**Arabidopsis thaliana APUM24 Pumilio homolog 24 [Q9LRZ3]**

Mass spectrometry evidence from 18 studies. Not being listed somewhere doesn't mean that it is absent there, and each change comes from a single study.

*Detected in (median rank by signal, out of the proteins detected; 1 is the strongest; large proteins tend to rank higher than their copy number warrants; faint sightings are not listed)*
- embryo | no. 1100 of 1900 (1 study)
- cell suspension culture | no. 1800 of 4800 (1 study)
- mature pollen | no. 1600 of 3700 (1 study)
- seedling | no. 2500 of 4900 (3 studies, 2300 to 3800)
- cultured cells | no. 2700 of 5100 (2 studies, 2000 to 3400)
- whole plant | no. 4000 of 8500 (2 studies, 3800 to 4300)
- seed | no. 5000 of 7800 (1 study)

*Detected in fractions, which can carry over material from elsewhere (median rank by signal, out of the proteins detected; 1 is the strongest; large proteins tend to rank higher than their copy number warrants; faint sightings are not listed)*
- inflorescence, nuclei-enriched extract | no. 700 of 3200 (1 study)
- cultured cells, clathrin-coated vesicles | no. 930 of 3400 (1 study)
- cell suspension culture, soluble fraction | no. 1500 of 6000 (1 study)

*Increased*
- phosphate vs phosphate-starved — Arabidopsis thaliana suspension cell cultures — 4.3× (n=4)
- phosphite vs phosphate-starved — Arabidopsis thaliana suspension cell cultures — 3.2× (n=4)
- imbibed (48 h) vs freshly harvested seeds, polysomal fraction — seeds of Arabidopsis thaliana accession Col-0 — 4.6× (n=3)

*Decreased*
- Cvi-0 vs Col-0, imbibed seeds, monosomal fraction — seeds of Arabidopsis thaliana accession Cvi-0 vs seeds of Arabidopsis thaliana accession Col-0 — 4.2× (n=3)
- light-grown vs dark-grown — Arabidopsis thaliana cell suspension cultures — 1.9× (n=4)
- carbon starvation vs control with carbon — Arabidopsis thaliana Col-0 plants — 1.9× (n=4)
- nitrogen starvation vs control with nitrogen — Arabidopsis thaliana Col-0 plants — 9.6× (n=4)
- carbon starvation vs control with carbon, in atg5 knockout — Arabidopsis thaliana plants — 2.8× (n=4)
- nitrogen starvation vs control with nitrogen, in atg5 knockout — Arabidopsis thaliana plants — 11× (n=4); this study has 2 more such comparisons

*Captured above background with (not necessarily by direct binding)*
- NRPD1-3xFLAG pull-down vs nrpd1-3 mutant without tag — anti-FLAG pull-downs from flowers of Arabidopsis thaliana — quantified only in NRPD1 WT (n=3)
- FUL-GFP pull-down vs control anti-GFP IP without FUL-GFP — anti-GFP immunoprecipitates from nuclei of inflorescence meristems of Arabidopsis thaliana 35S:AP1-GR ap1 cal plants — quantified only in IM FUL-GFP IP (n=2)
- FUL-GFP pull-down vs control anti-GFP IP without FUL-GFP — anti-GFP immunoprecipitates from nuclei of stage 12-16 pistils of Arabidopsis thaliana — quantified only in Pistil FUL-GFP IP (n=3)
- VRN1-FLAG line #24 IP vs IP in wild type without the transgene — anti-FLAG immunoprecipitates from crosslinked nuclei of Arabidopsis thaliana seedlings — 10× (n=2)
- VRN1-FLAG line #37 IP vs IP in wild type without the transgene — anti-FLAG immunoprecipitates from crosslinked nuclei of Arabidopsis thaliana seedlings — 10× (n=2)